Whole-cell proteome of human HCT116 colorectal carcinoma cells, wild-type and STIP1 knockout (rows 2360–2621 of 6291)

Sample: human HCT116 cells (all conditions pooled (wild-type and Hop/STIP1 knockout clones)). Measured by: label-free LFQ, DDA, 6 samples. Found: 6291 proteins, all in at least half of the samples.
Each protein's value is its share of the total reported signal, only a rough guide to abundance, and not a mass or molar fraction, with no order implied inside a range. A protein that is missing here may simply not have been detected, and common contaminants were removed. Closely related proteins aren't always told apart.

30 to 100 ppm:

| Symbol | Protein name |
| --- | --- |
| AARSD1 | Alanyl-tRNA editing protein Aarsd1 |
| AASDHPPT | L-aminoadipate-semialdehyde dehydrogenase-phosphopantetheinyl transferase |
| ACSS2 | Acetyl-coenzyme A synthetase, cytoplasmic |
| ADPRS | ADP-ribosylhydrolase ARH3 |
| AGGF1 | Angiogenic factor with G patch and FHA domains 1 |
| ALDH5A1 | Succinate-semialdehyde dehydrogenase, mitochondrial |
| ALKBH5 | RNA demethylase ALKBH5 |
| ANKLE2 | Ankyrin repeat and LEM domain-containing protein 2 |
| ANKRD17 | Ankyrin repeat domain-containing protein 17 |
| ANKRD28 | Serine/threonine-protein phosphatase 6 regulatory ankyrin repeat subunit A |
| ANLN | Anillin |
| AP1M1 | AP-1 complex subunit mu-1 |
| ARF4 | ADP-ribosylation factor 4 |
| ARMT1 | Damage-control phosphatase ARMT1 |
| ASH2L | Set1/Ash2 histone methyltransferase complex subunit ASH2 |
| ATAD2 | ATPase family AAA domain-containing protein 2 |
| ATP13A1 | Endoplasmic reticulum transmembrane helix translocase |
| ATP2C1 | Calcium-transporting ATPase type 2C member 1 |
| BAIAP2L1 | BAR/IMD domain-containing adapter protein 2-like 1 |
| BARGIN | Bargin |
| BICD2 | Protein bicaudal D homolog 2 |
| BID | BH3-interacting domain death agonist |
| BROX | BRO1 domain-containing protein BROX |
| C11orf54 | Ester hydrolase C11orf54 |
| CBL | E3 ubiquitin-protein ligase CBL |
| CCDC12 | Coiled-coil domain-containing protein 12 |
| CCDC137 | Coiled-coil domain-containing protein 137 |
| CDC123 | Translation initiation factor eIF2 assembly protein |
| CENPF | Centromere protein F |
| CMBL | Carboxymethylenebutenolidase homolog |
| CMC2 | COX assembly mitochondrial protein 2 homolog |
| COG3 | Conserved oligomeric Golgi complex subunit 3 |
| COMMD3-BMI1 | Polycomb complex protein BMI-1 |
| COPS7B | COP9 signalosome complex subunit 7b |
| CPSF4 | Cleavage and polyadenylation specificity factor subunit 4 |
| CRIP2 | Cysteine-rich protein 2 |
| CSK | Tyrosine-protein kinase CSK |
| CSPG4 | Chondroitin sulfate proteoglycan 4 |
| CTDP1 | RNA polymerase II subunit A C-terminal domain phosphatase |
| CUL4A | Cullin-4A |
| DAG1 | Dystroglycan 1 |
| DARS2 | Aspartate--tRNA ligase, mitochondrial |
| DBR1 | Lariat debranching enzyme |
| DCAF7 | DDB1- and CUL4-associated factor 7 |
| DCTN4 | Dynactin subunit 4 |
| DDI2 | Protein DDI1 homolog 2 |
| DDX31 | ATP-dependent DNA helicase DDX31 |
| DDX41 | Probable ATP-dependent RNA helicase DDX41 |
| DDX51 | ATP-dependent RNA helicase DDX51 |
| DERL1 | Derlin-1 |
| DGLUCY | D-glutamate cyclase, mitochondrial |
| DHCR7 | 7-dehydrocholesterol reductase |
| DHFR | Dihydrofolate reductase |
| DHODH | Dihydroorotate dehydrogenase (quinone), mitochondrial |
| DHX37 | Probable ATP-dependent RNA helicase DHX37 |
| DHX8 | ATP-dependent RNA helicase DHX8 |
| DLGAP5 | Disks large-associated protein 5 |
| DPP7 | Dipeptidyl peptidase 2 |
| EHMT2 | Histone-lysine N-methyltransferase EHMT2 |
| EIF2B4 |  |
| EIF2D | Eukaryotic translation initiation factor 2D |
| EIF4E2 | Eukaryotic translation initiation factor 4E type 2 |
| ELP3 | Elongator complex protein 3 |
| ENSA | Alpha-endosulfine |
| ENY2 | Transcription and mRNA export factor ENY2 |
| EP400 | E1A-binding protein p400 |
| EPN1 | Epsin-1 |
| ERAL1 | GTPase Era, mitochondrial |
| ERLIN1 | Erlin-1 |
| ERLIN2 | Erlin-2 |
| ERRFI1 | ERBB receptor feedback inhibitor 1 |
| EXOC7 | Exocyst complex component 7 |
| EXOSC4 | Exosome complex component RRP41 |
| EZH2 | Histone-lysine N-methyltransferase EZH2 |
| FAF1 | FAS-associated factor 1 |
| FAR1 | Fatty acyl-CoA reductase 1 |
| FRAS1 | Extracellular matrix organizing protein FRAS1 |
| GABPA | GA-binding protein alpha chain |
| GATB | Glutamyl-tRNA(Gln) amidotransferase subunit B, mitochondrial |
| GDAP1 | Ganglioside-induced differentiation-associated protein 1 |
| GLUL | Glutamine synthetase |
| GMPPA | Mannose-1-phosphate guanylyltransferase regulatory subunit alpha |
| GNAI3 | Guanine nucleotide-binding protein G(i) subunit alpha-3 |
| GNAS | Guanine nucleotide-binding protein G(s) subunit alpha isoforms short |
| GNG12 | Guanine nucleotide-binding protein G(I)/G(S)/G(O) subunit gamma-12 |
| GNPNAT1 | Glucosamine 6-phosphate N-acetyltransferase |
| GOLGA2 | Golgin subfamily A member 2 |
| GOLPH3 | Golgi phosphoprotein 3 |
| GPATCH4 | G patch domain-containing protein 4 |
| GPX8 | Probable glutathione peroxidase 8 |
| GSK3B | Glycogen synthase kinase-3 beta |
| GTF3C5 | General transcription factor 3C polypeptide 5 |
| GYG1 | Glycogenin-1 |
| H3BN98 | 40S ribosomal protein S15a |
| HARS2 | Histidine--tRNA ligase, mitochondrial |
| HIGD2A | HIG1 domain family member 2A, mitochondrial |
| HMCES | Abasic site processing protein HMCES |
| HMMR | Hyaluronan mediated motility receptor |
| HOOK2 | Protein Hook homolog 2 |
| IMP3 | U3 small nucleolar ribonucleoprotein protein IMP3 |
| IMP4 | U3 small nucleolar ribonucleoprotein protein IMP4 |
| IMPDH1 | Inosine-5'-monophosphate dehydrogenase 1 |
| INTS14 | Integrator complex subunit 14 |
| IPO11 | Importin-11 |
| IQGAP2 | Ras GTPase-activating-like protein IQGAP2 |
| KIF11 | Kinesin-like protein KIF11 |
| KIFC1 | Kinesin-like protein KIFC1 |
| KPNA1 | Importin subunit alpha-5 |
| LAMTOR3 | Ragulator complex protein LAMTOR3 |
| LAS1L | Ribosomal biogenesis protein LAS1L |
| LGMN | Legumain |
| LIMD1 | LIM domain-containing protein 1 |
| LSS | Lanosterol synthase |
| MAK16 | Protein MAK16 homolog |
| MAN1A1 | Mannosyl-oligosaccharide 1,2-alpha-mannosidase IA |
| MAOB | Amine oxidase [flavin-containing] B |
| MAP1S | Microtubule-associated protein 1S |
| MED12 | Mediator of RNA polymerase II transcription subunit 12 |
| METTL15 | 12S rRNA N(4)-cytidine methyltransferase METTL15 |
| MFF | Mitochondrial fission factor |
| MFN2 | Mitofusin-2 |
| MINPP1 | Multiple inositol polyphosphate phosphatase 1 |
| MNAT1 | CDK-activating kinase assembly factor MAT1 |
| MPHOSPH8 | M-phase phosphoprotein 8 |
| MRPL14 | Large ribosomal subunit protein uL14m |
| MRPL3 | Large ribosomal subunit protein uL3m |
| MRPL32 | Large ribosomal subunit protein bL32m |
| MRPL47 | Large ribosomal subunit protein uL29m |
| MRPL49 | Large ribosomal subunit protein mL49 |
| MRPS18A | Large ribosomal subunit protein mL66 |
| MTX1 | Metaxin-1 |
| MYO1D | Unconventional myosin-Id |
| NAPG | Gamma-soluble NSF attachment protein |
| NCSTN | Nicastrin |
| NDRG2 | NDRG family member 2 |
| NDUFA6 | NADH dehydrogenase [ubiquinone] 1 alpha subcomplex subunit 6 |
| NDUFAF4 | NADH dehydrogenase [ubiquinone] 1 alpha subcomplex assembly factor 4 |
| NDUFB11 | NADH dehydrogenase [ubiquinone] 1 beta subcomplex subunit 11, mitochondrial |
| NDUFB4 | NADH dehydrogenase [ubiquinone] 1 beta subcomplex subunit 4 |
| NDUFS5 | NADH dehydrogenase [ubiquinone] iron-sulfur protein 5 |
| NECTIN2 | Nectin-2 |
| NGDN | Neuroguidin |
| NIT1 | Deaminated glutathione amidase |
| NLE1 | Notchless protein homolog 1 |
| NTMT1 | N-terminal Xaa-Pro-Lys N-methyltransferase 1 |
| NUP37 | Nucleoporin Nup37 |
| OCLN | Occludin |
| ORC2 | Origin recognition complex subunit 2 |
| OXA1L | Mitochondrial inner membrane protein OXA1L |
| PABIR2 | PABIR family member 2 |
| PAPSS2 | Bifunctional 3'-phosphoadenosine 5'-phosphosulfate synthase 2 |
| PBRM1 | Protein polybromo-1 |
| PCYOX1 | Prenylcysteine oxidase 1 |
| PCYT2 | Ethanolamine-phosphate cytidylyltransferase |
| PDCD2L | Programmed cell death protein 2-like |
| PDPR | Pyruvate dehydrogenase phosphatase regulatory subunit, mitochondrial |
| PEX14 | Peroxisomal membrane protein PEX14 |
| PHF3 | PHD finger protein 3 |
| PHF6 | PHD finger protein 6 |
| PIP4K2C | Phosphatidylinositol 5-phosphate 4-kinase type-2 gamma |
| PKN1 | Serine/threonine-protein kinase N1 |
| PKN2 | Serine/threonine-protein kinase N2 |
| PML | Protein PML |
| PMM2 | Phosphomannomutase 2 |
| PNKP | Bifunctional polynucleotide phosphatase/kinase |
| POFUT1 | GDP-fucose protein O-fucosyltransferase 1 |
| POLE | DNA polymerase epsilon catalytic subunit A |
| POLR1B | DNA-directed RNA polymerase I subunit RPA2 |
| POLR1E | DNA-directed RNA polymerase I subunit RPA49 |
| PPP1CC | Serine/threonine-protein phosphatase PP1-gamma catalytic subunit |
| PPP6C | Serine/threonine-protein phosphatase 6 catalytic subunit |
| PPP6R1 | Serine/threonine-protein phosphatase 6 regulatory subunit 1 |
| PRKACA | cAMP-dependent protein kinase catalytic subunit alpha |
| PROCR | Endothelial protein C receptor |
| PRPF38A | Pre-mRNA-splicing factor 38A |
| RAB11FIP1 | Rab11 family-interacting protein 1 |
| RAB35 | Ras-related protein Rab-35 |
| RAB9A | Ras-related protein Rab-9A |
| RABGGTA | Geranylgeranyl transferase type-2 subunit alpha |
| RAI14 | Ankycorbin |
| RALA | Ras-related protein Ral-A |
| RAVER2 | Ribonucleoprotein PTB-binding 2 |
| RB1CC1 | RB1-inducible coiled-coil protein 1 |
| RBBP6 | E3 ubiquitin-protein ligase RBBP6 |
| RBM5 | RNA-binding protein 5 |
| RBM7 | RNA-binding protein 7 |
| RELA | Transcription factor p65 |
| REPS1 | RalBP1-associated Eps domain-containing protein 1 |
| RHOT2 | Mitochondrial Rho GTPase 2 |
| RMDN1 | Regulator of microtubule dynamics protein 1 |
| RNASET2 | Ribonuclease T2 |
| RPS6KA3 | Ribosomal protein S6 kinase alpha-3 |
| RPUSD2 | Pseudouridylate synthase RPUSD2 |
| RRP15 | RRP15-like protein |
| RTCA | RNA 3'-terminal phosphate cyclase |
| RTKN | Rhotekin |
| RUFY1 | RUN and FYVE domain-containing protein 1 |
| SAP30BP | SAP30-binding protein |
| SBDS | Ribosome maturation protein SBDS |
| SEC24A | Protein transport protein Sec24A |
| SEC31A | Protein transport protein Sec31A |
| SEC63 | Translocation protein SEC63 homolog |
| SEPTIN8 | Septin-8 |
| SGPL1 | Sphingosine-1-phosphate lyase 1 |
| SH3GLB2 | Endophilin-B2 |
| SHC1 | SHC-transforming protein 1 |
| SLC4A1AP | Kanadaptin |
| SPC24 | Kinetochore protein Spc24 |
| SPEN | Msx2-interacting protein |
| SQOR | Sulfide:quinone oxidoreductase, mitochondrial |
| SSU72 | RNA polymerase II subunit A C-terminal domain phosphatase SSU72 |
| STIM1 | Stromal interaction molecule 1 |
| STX5 | Syntaxin-5 |
| SUGP1 | SURP and G-patch domain-containing protein 1 |
| SURF6 | Surfeit locus protein 6 |
| SYNJ2BP | Synaptojanin-2-binding protein |
| TACC3 | Transforming acidic coiled-coil-containing protein 3 |
| TATDN1 | Deoxyribonuclease TATDN1 |
| TBCE | Tubulin-specific chaperone E |
| TBK1 | Serine/threonine-protein kinase TBK1 |
| TCAF1 | TRPM8 channel-associated factor 1 |
| TFIP11 | Tuftelin-interacting protein 11 |
| THOC5 | THO complex subunit 5 |
| THUMPD3 | tRNA (guanine(6)-N(2))-methyltransferase THUMP3 |
| TIMM23/TIMM23B | Mitochondrial import inner membrane translocase subunit Tim23 |
| TJP2 | Tight junction protein 2 |
| TM9SF3 | Transmembrane 9 superfamily member 3 |
| TMCO1 | Calcium load-activated calcium channel |
| TMEM209 | Transmembrane protein 209 |
| TNIK | TRAF2 and NCK-interacting protein kinase |
| TOP2B | DNA topoisomerase 2-beta |
| TRAM1 | Translocating chain-associated membrane protein 1 |
| TRIM32 | E3 ubiquitin-protein ligase TRIM32 |
| UBA5 | Ubiquitin-like modifier-activating enzyme 5 |
| UBE2A | Ubiquitin-conjugating enzyme E2 A |
| UBE2G2 | Ubiquitin-conjugating enzyme E2 G2 |
| UBE2H | Ubiquitin-conjugating enzyme E2 H |
| UBE3A | Ubiquitin-protein ligase E3A |
| UBE4B | Ubiquitin conjugation factor E4 B |
| UBR7 | Putative E3 ubiquitin-protein ligase UBR7 |
| UBXN4 | UBX domain-containing protein 4 |
| URB1 | Nucleolar pre-ribosomal-associated protein 1 |
| USP16 | Ubiquitin carboxyl-terminal hydrolase 16 |
| USP36 | Ubiquitin carboxyl-terminal hydrolase 36 |
| USP48 | Ubiquitin carboxyl-terminal hydrolase 48 |
| USP8 | Ubiquitin carboxyl-terminal hydrolase 8 |
| UTRN | Utrophin |
| VPS25 | Vacuolar protein-sorting-associated protein 25 |
| VSNL1 | Visinin-like protein 1 |
| WAC | WW domain-containing adapter protein with coiled-coil |
| WASF2 | Actin-binding protein WASF2 |
| WDR55 | WD repeat-containing protein 55 |
| WIZ | Protein Wiz |
| XAB2 | Pre-mRNA-splicing factor SYF1 |
| XPNPEP3 | Xaa-Pro aminopeptidase 3 |
| XRCC4 | DNA repair protein XRCC4 |
| YTHDF3 | YTH domain-containing family protein 3 |
| ZC3H13 | Zinc finger CCCH domain-containing protein 13 |
| ZC3H4 | Zinc finger CCCH domain-containing protein 4 |
| ZFPL1 | Zinc finger protein-like 1 |
| ZNF185 | Zinc finger protein 185 |
| ZNF24 | Zinc finger protein 24 |